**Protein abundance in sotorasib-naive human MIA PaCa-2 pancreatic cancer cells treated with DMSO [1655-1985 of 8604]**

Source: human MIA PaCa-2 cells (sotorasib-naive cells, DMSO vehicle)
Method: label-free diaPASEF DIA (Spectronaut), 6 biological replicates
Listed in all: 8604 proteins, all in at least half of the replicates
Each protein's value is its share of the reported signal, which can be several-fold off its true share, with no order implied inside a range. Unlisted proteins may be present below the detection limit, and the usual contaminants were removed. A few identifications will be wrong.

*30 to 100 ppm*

AACS
ABCF3
ACAP2
ACOT1
ACTBL2
ADAM10
ADARB1
ADGB
ADK
ADNP
AGTPBP1
AKR7A2
ALDH4A1
AMPD2
AP3B1
AP3D1
APOO
ARF5
ASMTL
ATL3
ATP13A1
ATP5MF
ATP6V0D1
ATP6V1B1
ATP6V1C1
ATP6V1E1
ATP6V1H
BAG2
BAX
BAZ1A
BCL2L13
BRD4
BYSL
C11orf68
C9orf40
CAPG
CCDC47
CCDC86
CCNB1
CDCA8
CDK2
CEBPZOS
CENPB
CENPV
CERS2
CHAF1B
CHTOP
CIP2A
CISD2
CLINT1
COPS2
COPS6
COPS8
CORO7
COX6B1
COX6C
CPNE3
CPT1A
CPT2
CRAT
CRK
CSNK1A1
CTBP2
CTNNAL1
CTNNBL1
CTR9
CUL3
CWC15
CYRIB
DAP3
DBI
DCTN1
DCUN1D5
DCXR
DDX51
DECR1
DEGS1
DERA
DHX29
DHX37
DIABLO
DIS3
DNAJC13
DNMBP
DRG2
DSP
DYNC1LI1
DYNLT1
ECT2
EEF1AKMT4
EIF2AK2
EIF2B3
EIF2B5
ELP2
ELP3
EML4
ENO2
EPB41L2
ERAL1
ERCC2
ERCC3
ESF1
EXOSC5
EXOSC7
FAF1
FAM120A
FAM98A
FBXO27
FCF1
FIP1L1
FKBP8
G3BP2
GAPVD1
GATD1
GATD3
GLB1
GNB1
GNG12
GNS
GOLT1B
GPAT3
GSTM3
GTF2A2
GTF3C1
GTPBP6
GYG1
GYS1
hCG_1984214
HMOX2
HSDL2
HSPA14
HSPA4L
HTATSF1
HUWE1
IDI1
IK
INF2
IVD
KDM2A
KDM4C
KIF22
KRAS
KRTCAP2
LANCL1
LAPTM4A
LARP4B
LARS2
LGALS1
LRRFIP1
LRRK1
LSM1
LSM2
LSM7
LTA4H
LUC7L3
MAD1L1
MAGT1
MAIP1
MAK16
MBOAT7
MCU
ME1
MED24
MEMO1
METAP2
MFAP1
MLEC
MMS19
MRPL2
MRPL23
MRPL24
MRPL28
MRPL39
MRPL41
MRPL44
MRPS26
MRPS31
MRPS35
MRPS7
MSN
MTPN
MTX1
MYO15B
NAA50
NADK2
NAE1
NAPA
NCKAP1
NDC1
NDUFA2
NDUFA5
NDUFB4
NDUFS7
NDUFS8
NEMF
NIBAN2
NIPSNAP1
NOC4L
NOM1
NPLOC4
NR2F2
NRDC
NUCB2
NUP35
NUP43
NUP54
OSBPL8
P3H1
PC
PCNP
PDF
PDLIM5
PDS5A
PFDN2
PGM3
PGRMC2
PIGS
PIN1
PKP3
PLBD2
PLCB3
PLRG1
POLA1
POLD1
POLDIP3
POLR1G
POP1
PPP1R21
PRKAR2A
PRP4K
PRRC1
PSME1
PSMF1
PSMG3
PTBP3
PTCD3
PTGES2
PTPN1
PUS7
PXN
QTRT1
RAB13
RAB18
RAB21
RAB9A
RALB
RBBP5
RBCK1
RBM17
RBM22
RBX1
RCC1L
RCL1
RDH13
RECQL
RELA
RFT1
RHOC
RNF40
RO60
RPLP0P6
SBNO1
SCARB1
SCD
SCFD1
SCO2
SEC23IP
SF3A2
SGTA
SHMT1
SHPK
SLC12A4
SLC16A1
SLC4A2
SMC2
SNRPF
SNW1
SNX12
SNX2
SNX27
SPAG5
SRC
SREK1
SRP68
SSR3
STAT3
STEAP3
STK24
STT3B
STXBP3
TBL2
TIGAR
TIMM23
TMEM205
TMEM214
TNPO3
TNS3
TOE1
TOR1AIP2
TPD52L2
TPM1
TPP1
TRAM1
TRAPPC3
TRMT1
TRMT10C
TRMT6
TSFM
TSPYL1
TST
TTC1
TUBG1
TXNRD1
UBE2A
UBE2C
URB2
UROD
UTP25
VKORC1L1
VPS4A
WBP11
WDR77
WTAP
XRCC1
YKT6
ZC3H11A
ZC3H14
ZC3H18
ZNF638
ZNF706
ZW10